Protein DegV (degV), Bacillus subtilis

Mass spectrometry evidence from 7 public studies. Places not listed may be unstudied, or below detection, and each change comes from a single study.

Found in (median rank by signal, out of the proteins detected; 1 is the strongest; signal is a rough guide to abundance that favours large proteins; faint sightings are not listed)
- pellicle biofilm | #910 of 2500 (1 study)
- cultured cells | #820 of 1700 (5 studies, 510 to 980)

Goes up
- subtilin-induced IsaA production (2 h) vs non-induced [crude membrane fraction of Bacillus subtilis 168 carrying pRAG3::isaA grown in LB medium]: quantified only in IsaA induced (n=3)